Title: PE P-14:0_22:6

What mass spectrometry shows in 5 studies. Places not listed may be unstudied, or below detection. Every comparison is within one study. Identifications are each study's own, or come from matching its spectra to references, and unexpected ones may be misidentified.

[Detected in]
* brown adipose tissue (Mus musculus)	1 study
* white adipose tissue (Mus musculus)	1 study
* mPDAC1 cells (Mus musculus)	1 study
* pancreatic cancer cells (Mus musculus)	1 study
* cerebrum (Mus musculus)	1 study
* bone marrow-derived macrophages (Mus musculus)	1 study

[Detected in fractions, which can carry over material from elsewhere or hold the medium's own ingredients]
* frontal cortex, extracellular vesicles (Homo sapiens)	1 study